## BLVRB (NAD(P)-bd_dom domain-containing protein) in Cavia porcellus

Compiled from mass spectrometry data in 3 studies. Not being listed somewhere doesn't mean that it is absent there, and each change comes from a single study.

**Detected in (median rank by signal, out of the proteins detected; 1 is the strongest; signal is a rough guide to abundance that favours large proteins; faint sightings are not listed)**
* cochlea	no. 140 of 1300 (1 study)
* choroid	no. 560 of 6700 (1 study)
* retina	no. 960 of 6600 (1 study)
* sclera	no. 1100 of 6100 (1 study)

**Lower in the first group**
* left ventricle free wall of guinea pig hearts; aortic constriction plus isoproterenol heart failure vs sham control: 1.3-fold (n=4)